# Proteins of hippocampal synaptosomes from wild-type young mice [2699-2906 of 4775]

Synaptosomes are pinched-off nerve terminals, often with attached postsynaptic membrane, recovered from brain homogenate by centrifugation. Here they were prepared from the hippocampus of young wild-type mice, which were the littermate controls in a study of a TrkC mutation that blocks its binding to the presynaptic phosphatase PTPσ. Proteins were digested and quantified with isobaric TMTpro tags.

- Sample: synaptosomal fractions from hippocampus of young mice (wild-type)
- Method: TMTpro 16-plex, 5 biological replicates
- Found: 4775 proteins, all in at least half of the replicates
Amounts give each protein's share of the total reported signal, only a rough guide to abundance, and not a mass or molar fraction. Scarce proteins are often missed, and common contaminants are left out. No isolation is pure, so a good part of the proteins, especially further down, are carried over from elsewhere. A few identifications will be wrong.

rank,gene,description,amount (ppm),usual_location
2699,Elmod1,ELMO domain-containing protein 1,47,
2700,Gfm2,"Ribosome-releasing factor 2, mitochondrial",47,mitochondrion
2701,Plcxd3,PI-PLC X domain-containing protein 3,47,cytoplasm
2702,Reps2,RalBP1-associated Eps domain-containing protein 2,47,cytoplasm
2703,Dpp7,Dipeptidyl peptidase 2,47,lysosome and cytoplasmic vesicle
2704,Tsnax,Translin-associated protein X,47,cytoplasm and perinuclear region
2705,Hnrnpul2,Heterogeneous nuclear ribonucleoprotein U-like protein 2,47,nucleus
2706,Gprasp1,G-protein coupled receptor-associated sorting protein 1,47,cytoplasm
2707,Scn3a,Sodium channel protein type 3 subunit alpha,47,cell membrane and basal cell membrane
2708,Fam177a1,Protein FAM177A1,47,
2709,Abcb10,"ATP-binding cassette sub-family B member 10, mitochondrial",47,mitochondrion
2710,Plppr1,Phospholipid phosphatase-related protein type 1,47,cell membrane and cell projection
2711,Carmil3,"Capping protein, Arp2/3 and myosin-I linker protein 3",47,cytoplasm and cell membrane
2712,Snrk,SNF-related serine/threonine-protein kinase,47,nucleus
2713,Rgs7bp,Regulator of G-protein signaling 7-binding protein,47,nucleus and cytoplasm
2714,Cntn4,Contactin-4,47,cell membrane and secreted
2715,Gng2,Guanine nucleotide-binding protein G(I)/G(S)/G(O) subunit gamma-2,46,cell membrane
2716,Ppp1r16b,Protein phosphatase 1 regulatory inhibitor subunit 16B,46,cell membrane and nucleus
2717,Map2k6,Dual specificity mitogen-activated protein kinase kinase 6,46,nucleus and cytoplasm
2718,Shc3,SHC-transforming protein 3,46,
2719,Map7d2,MAP7 domain-containing protein 2,46,cytoplasm and cytoskeleton
2720,Drg1,Developmentally-regulated GTP-binding protein 1,46,nucleus and cytoplasm
2721,Get4,Golgi to ER traffic protein 4 homolog,46,cytoplasm and cytosol
2722,Snx18,Sorting nexin-18,46,endomembrane system and endosome membrane
2723,Ampd3,AMP deaminase 3,46,
2724,Tusc3,Dolichyl-diphosphooligosaccharide--protein glycosyltransferase subunit TUSC3,46,endoplasmic reticulum
2725,Adprs,ADP-ribosylhydrolase ARH3,46,nucleus and cytoplasm
2726,Rictor,Rapamycin-insensitive companion of mTOR,46,cell membrane and endoplasmic reticulum
2727,Nalcn,Sodium leak channel NALCN,46,cell membrane
2728,Psmd9,26S proteasome non-ATPase regulatory subunit 9,46,
2729,Mios,GATOR2 complex protein MIOS,46,lysosome
2730,Kcnj6,G protein-activated inward rectifier potassium channel 2,46,membrane
2731,Mtif2,"Translation initiation factor IF-2, mitochondrial",46,mitochondrion
2732,Kif21b/Kif21a,Kinesin-like protein KIF21B,46,cytoplasm and cytoskeleton
2733,Usp8,Ubiquitin carboxyl-terminal hydrolase 8,46,cytoplasm and nucleus
2734,Rabgef1,Rab5 GDP/GTP exchange factor,46,cytoplasm and early endosome
2735,Zw10,Centromere/kinetochore protein zw10 homolog,46,cytoplasm and endoplasmic reticulum
2736,Wdr81,WD repeat-containing protein 81,46,early endosome membrane and late endosome membrane
2737,Sdc4,Syndecan-4,46,membrane and secreted
2738,Kcna6,Potassium voltage-gated channel subfamily A member 6,46,cell membrane
2739,Mat2b,Methionine adenosyltransferase 2 subunit beta,46,
2740,Rps6kc1,Ribosomal protein S6 kinase delta-1,46,cytoplasm and membrane
2741,Ddhd1,Phospholipase DDHD1,46,cytoplasm
2742,Tmem38a,Trimeric intracellular cation channel type A,46,sarcoplasmic reticulum membrane and nucleus
2743,Trpc4/Trpc5,Short transient receptor potential channel 4,46,cell membrane
2744,Mrpl44,Large ribosomal subunit protein mL44,46,mitochondrion
2745,Sbds,Ribosome maturation protein SBDS,45,cytoplasm and nucleus
2746,Babam2,BRISC and BRCA1-A complex member 2,45,cytoplasm and nucleus
2747,Chmp2a,Charged multivesicular body protein 2a,45,late endosome membrane and cytoplasm
2748,Pdha2,"Pyruvate dehydrogenase E1 component subunit alpha, testis-specific form, mitochondrial",45,mitochondrion
2749,Ube4a,Ubiquitin conjugation factor E4 A,45,cytoplasm
2750,Kcmf1,E3 ubiquitin-protein ligase KCMF1,45,cytoplasm and late endosome
2751,Lamtor2,Ragulator complex protein LAMTOR2,45,late endosome membrane and lysosome
2752,Usp20,Ubiquitin carboxyl-terminal hydrolase 20,45,cytoplasm and endoplasmic reticulum
2753,Nit1,Deaminated glutathione amidase,45,mitochondrion and cytoplasm
2754,Sos1,Son of sevenless homolog 1,45,
2755,Kctd8/Kctd12,BTB/POZ domain-containing protein KCTD8,45,presynaptic cell membrane and postsynaptic cell membrane
2756,Ermp1,Endoplasmic reticulum metallopeptidase 1,45,endoplasmic reticulum
2757,Grid1,"Glutamate receptor ionotropic, delta-1",45,postsynaptic cell membrane
2758,Atp6ap2,Renin receptor,45,endoplasmic reticulum and lysosome
2759,Macrod2,ADP-ribose glycohydrolase MACROD2,45,nucleus
2760,Tmem126a,Transmembrane protein 126A,45,mitochondrion
2761,Mon2,Protein MON2 homolog,45,early endosome membrane
2762,Nmral1,NmrA-like family domain-containing protein 1,45,cytoplasm and perinuclear region
2763,Dcc,Netrin receptor DCC,45,membrane
2764,Rp2,Protein XRP2,45,cell membrane and cell projection
2765,Kcnj16,Inward rectifier potassium channel 16,45,membrane and basolateral cell membrane
2766,Slc6a9,Sodium- and chloride-dependent glycine transporter 1,45,cell membrane
2767,Eif3f,Eukaryotic translation initiation factor 3 subunit F,45,cytoplasm
2768,Spryd4,SPRY domain-containing protein 4,45,
2769,Scarb2,Lysosome membrane protein 2,45,lysosome
2770,Uap1l1,UDP-N-acetylhexosamine pyrophosphorylase-like protein 1,45,
2771,Washc5,WASH complex subunit 5,45,cytoplasm and cytosol
2772,Tmco1,Calcium load-activated calcium channel,44,endoplasmic reticulum and Golgi
2773,Cygb,Cytoglobin,44,cytoplasm and nucleus
2774,Iba57,"Iron-sulfur cluster assembly factor IBA57, mitochondrial",44,mitochondrion
2775,Nudt5,ADP-sugar pyrophosphatase,44,nucleus
2776,Ap3m2,AP-3 complex subunit mu-2,44,Golgi and cytoplasmic vesicle membrane
2777,Anxa2,Annexin A2,44,secreted and extracellular space
2778,Rusf1,RUS family member 1,44,membrane
2779,Sec23ip,SEC23-interacting protein,44,cytoplasmic vesicle and copii-coated vesicle membrane
2780,Cacng2,Voltage-dependent calcium channel gamma-2 subunit,44,membrane and synapse
2781,Ttc39c,Tetratricopeptide repeat protein 39C,44,
2782,Prpf19,Pre-mRNA-processing factor 19,44,nucleus and nucleoplasm
2783,Gba2,Non-lysosomal glucosylceramidase,44,endoplasmic reticulum and Golgi
2784,Ggct,Gamma-glutamylcyclotransferase,44,
2785,Gng3,Guanine nucleotide-binding protein G(I)/G(S)/G(O) subunit gamma-3,44,cell membrane
2786,Trim28,Transcription intermediary factor 1-beta,44,nucleus
2787,Hp1bp3,Heterochromatin protein 1-binding protein 3,44,nucleus and chromosome
2788,Slc20a1,Sodium-dependent phosphate transporter 1,44,cell membrane
2789,Cmas,N-acylneuraminate cytidylyltransferase,44,nucleus
2790,Cox6b1,Cytochrome c oxidase subunit 6B1,44,mitochondrion
2791,Echdc1,Ethylmalonyl-CoA decarboxylase,44,cytoplasm and cytosol
2792,Cluh,Clustered mitochondria protein homolog,44,cytoplasm and cytoplasmic granule
2793,Mrpl3,Large ribosomal subunit protein uL3m,44,mitochondrion
2794,Acot2,"Acyl-coenzyme A thioesterase 2, mitochondrial",44,mitochondrion
2795,Slc14a1,Urea transporter 1,44,cell membrane and basolateral cell membrane
2796,Lzts1,Leucine zipper putative tumor suppressor 1,44,cytoplasm and cell membrane
2797,Ralgapb,Ral GTPase-activating protein subunit beta,44,
2798,Acad11,Acyl-CoA dehydrogenase family member 11,44,peroxisome and mitochondrion
2799,Bcar1,Breast cancer anti-estrogen resistance protein 1,44,cell junction and focal adhesion
2800,Zfyve1,Zinc finger FYVE domain-containing protein 1,44,Golgi and endoplasmic reticulum
2801,Ddi2,Protein DDI1 homolog 2,44,cytoplasm and cytosol
2802,C1qtnf4,Complement C1q tumor necrosis factor-related protein 4,43,secreted
2803,Ccar2,Cell cycle and apoptosis regulator protein 2,43,nucleus and cytoplasm
2804,Gcsh,"Glycine cleavage system H protein, mitochondrial",43,mitochondrion
2805,Clip3,CAP-Gly domain-containing linker protein 3,43,cell membrane and cytoplasm
2806,Stx17,Syntaxin-17,43,endoplasmic reticulum and smooth endoplasmic reticulum membrane
2807,Mfn1,Mitofusin-1,43,mitochondrion
2808,Pelo,Protein pelota homolog,43,cytoplasm
2809,Capn1,Calpain-1 catalytic subunit,43,cytoplasm and cell membrane
2810,Rragc,Ras-related GTP-binding protein C,43,cytoplasm and nucleus
2811,Eml6,Echinoderm microtubule-associated protein-like 6,43,cytoplasm and cytoskeleton
2812,Aspscr1,Tether containing UBX domain for GLUT4,43,endomembrane system and endoplasmic reticulum
2813,Galnt2,Polypeptide N-acetylgalactosaminyltransferase 2,43,Golgi and secreted
2814,Brcc3,Lys-63-specific deubiquitinase BRCC36,43,nucleus and cytoplasm
2815,Pars2,"Probable proline--tRNA ligase, mitochondrial",43,mitochondrion
2816,Spon1,Spondin-1,43,secreted and extracellular space
2817,Maea,E3 ubiquitin-protein transferase MAEA,43,cytoplasm and nucleus
2818,Chn1,N-chimaerin,43,
2819,Naga,Alpha-N-acetylgalactosaminidase,43,lysosome
2820,Atp9b/Atp9a,Probable phospholipid-transporting ATPase IIB,43,Golgi
2821,Dtnb/Dtna,Dystrobrevin beta,43,cytoplasm and postsynaptic density
2822,Hnrnph1,Heterogeneous nuclear ribonucleoprotein H,42,nucleus and nucleoplasm
2823,Arpc1b,Actin-related protein 2/3 complex subunit 1B,42,cytoplasm and cytoskeleton
2824,Syt5,Synaptotagmin-5,42,cytoplasmic vesicle and secretory vesicle
2825,Slitrk5,SLIT and NTRK-like protein 5,42,membrane
2826,Cd34,Hematopoietic progenitor cell antigen CD34,42,membrane
2827,Timm22,Mitochondrial import inner membrane translocase subunit Tim22,42,mitochondrion
2828,Pdxdc1,Pyridoxal-dependent decarboxylase domain-containing protein 1,42,
2829,Cryz,Quinone oxidoreductase,42,cytoplasm
2830,Adam10,Disintegrin and metalloproteinase domain-containing protein 10,42,cell membrane and Golgi
2831,Cul4b,Cullin-4B,42,cytoplasm and nucleus
2832,Kcnip2/Kcnip1,A-type potassium channel modulatory protein KCNIP2,42,cell membrane
2833,Ttc3,E3 ubiquitin-protein ligase TTC3,42,nucleus and cytoplasm
2834,Rlbp1,Retinaldehyde-binding protein 1,42,cytoplasm
2835,Stx6,Syntaxin-6,42,Golgi and recycling endosome membrane
2836,Snx15,Sorting nexin-15,42,cytoplasm and membrane
2837,Lactb2,Endoribonuclease LACTB2,42,mitochondrion
2838,Stambp,STAM-binding protein,42,nucleus and membrane
2839,Fkbp1a,Peptidyl-prolyl cis-trans isomerase FKBP1A,42,cytoplasm and cytosol
2840,Prune1,Exopolyphosphatase PRUNE1,42,cytoplasm and nucleus
2841,Zdhhc17,Palmitoyltransferase ZDHHC17,42,Golgi and cytoplasmic vesicle membrane
2842,Nptx2,Neuronal pentraxin-2,42,secreted
2843,Reps1,RalBP1-associated Eps domain-containing protein 1,42,membrane and clathrin-coated pit
2844,Osbpl2,Oxysterol-binding protein-related protein 2,42,cytoplasm and cytosol
2845,Acp2,Lysosomal acid phosphatase,42,lysosome
2846,Shisa9,Protein shisa-9,42,cell projection and dendritic spine membrane
2847,Tsn,Translin,42,cytoplasm and nucleus
2848,Dars2,"Aspartate--tRNA ligase, mitochondrial",42,mitochondrion
2849,Tmem106b,Transmembrane protein 106B,42,late endosome membrane and lysosome
2850,Ndufb10,NADH dehydrogenase [ubiquinone] 1 beta subcomplex subunit 10,42,mitochondrion
2851,Erlin1,Erlin-1,42,endoplasmic reticulum
2852,Kif5a,Kinesin heavy chain isoform 5A,42,cytoplasm and perinuclear region
2853,Ndufa7,NADH dehydrogenase [ubiquinone] 1 alpha subcomplex subunit 7,42,mitochondrion
2854,Rabl3,Rab-like protein 3,41,
2855,Scrn3,Secernin-3,41,
2856,Surf4,Surfeit locus protein 4,41,endoplasmic reticulum and Golgi
2857,Ptp4a1,Protein tyrosine phosphatase type IVA 1,41,cell membrane and early endosome
2858,Cyp2s1,Cytochrome P450 2S1,41,endoplasmic reticulum and microsome membrane
2859,Ptprn,Receptor-type tyrosine-protein phosphatase-like N,41,membrane and cytoplasmic vesicle
2860,Nono,Non-POU domain-containing octamer-binding protein,41,nucleus and nucleolus
2861,Gns,N-acetylglucosamine-6-sulfatase,41,lysosome
2862,Xpnpep3,Xaa-Pro aminopeptidase 3,41,mitochondrion and cytoplasm
2863,Kcna2,Potassium voltage-gated channel subfamily A member 2,41,cell membrane and membrane
2864,Ppm1f,Protein phosphatase 1F,41,
2865,Epm2aip1,EPM2A-interacting protein 1,41,endoplasmic reticulum
2866,Swap70,Switch-associated protein 70,41,cytoplasm and cell membrane
2867,Cnnm3,Metal transporter CNNM3,41,cell membrane
2868,Ncstn,Nicastrin,41,membrane and cytoplasmic vesicle membrane
2869,Nqo1,NAD(P)H dehydrogenase [quinone] 1,41,cytoplasm and cytosol
2870,Sorcs3,VPS10 domain-containing receptor SorCS3,41,cell membrane and synaptic cell membrane
2871,Tbk1,Serine/threonine-protein kinase TBK1,41,cytoplasm
2872,Dcps,m7GpppX diphosphatase,41,cytoplasm and nucleus
2873,Hecw1,E3 ubiquitin-protein ligase HECW1,41,cytoplasm
2874,Ttc39b,Tetratricopeptide repeat protein 39B,41,
2875,Dusp3,Dual specificity protein phosphatase 3,41,nucleus and cytoplasm
2876,Arl6ip1,ADP-ribosylation factor-like protein 6-interacting protein 1,41,endomembrane system and endoplasmic reticulum
2877,Rbmx,"RNA-binding motif protein, X chromosome",41,nucleus
2878,Cuedc2,CUE domain-containing protein 2,41,cytoplasm and nucleus
2879,Gopc,Golgi-associated PDZ and coiled-coil motif-containing protein,41,cytoplasm and Golgi
2880,Sipa1l2,Signal-induced proliferation-associated 1-like protein 2,41,
2881,Srm,Spermidine synthase,41,
2882,Shisa7,Protein shisa-7,41,postsynaptic density membrane
2883,Carmil2,"Capping protein, Arp2/3 and myosin-I linker protein 2",41,cytoplasm and cytoskeleton
2884,Slc6a7,Sodium-dependent proline transporter,41,synaptic cell membrane
2885,Tmem186,Transmembrane protein 186,41,mitochondrion
2886,Tspan3,Tetraspanin-3,41,membrane
2887,Gys1,"Glycogen [starch] synthase, muscle",41,
2888,Plcb3,"1-phosphatidylinositol 4,5-bisphosphate phosphodiesterase beta-3",41,cytoplasm and membrane
2889,Cc2d1a,Coiled-coil and C2 domain-containing protein 1A,41,cytoplasm and nucleus
2890,Aacs,Acetoacetyl-CoA synthetase,41,cytoplasm and cytosol
2891,Gramd1a,Protein Aster-A,41,endoplasmic reticulum and cell membrane
2892,Rps6ka2,Ribosomal protein S6 kinase alpha-2,41,nucleus and cytoplasm
2893,Cacnb2,Voltage-dependent L-type calcium channel subunit beta-2,41,cell membrane and sarcolemma
2894,Sart3,"Spliceosome associated factor 3, U4/U6 recycling protein",40,nucleus and nucleoplasm
2895,Yjefn3,YjeF N-terminal domain-containing protein 3,40,
2896,Prune2,Protein prune homolog 2,40,cytoplasm
2897,Rab22a,Ras-related protein Rab-22A,40,endosome membrane and cell membrane
2898,Mtmr6,"Phosphatidylinositol-3,5-bisphosphate 3-phosphatase MTMR6",40,cytoplasm and endoplasmic reticulum
2899,Serpina1b,Alpha-1-antitrypsin 1-2,40,secreted
2900,Scn3b,Sodium channel regulatory subunit beta-3,40,cell membrane
2901,Fam91a1,Protein FAM91A1,40,Golgi and cytoplasmic vesicle
2902,Dpm1,Dolichol-phosphate mannosyltransferase subunit 1,40,endoplasmic reticulum
2903,Tub,Tubby protein,40,cytoplasm and nucleus
2904,Grk6,G protein-coupled receptor kinase 6,40,membrane
2905,C1ql3,Complement C1q-like protein 3,40,secreted
2906,Ogfr,Opioid growth factor receptor,40,cytoplasm and nucleus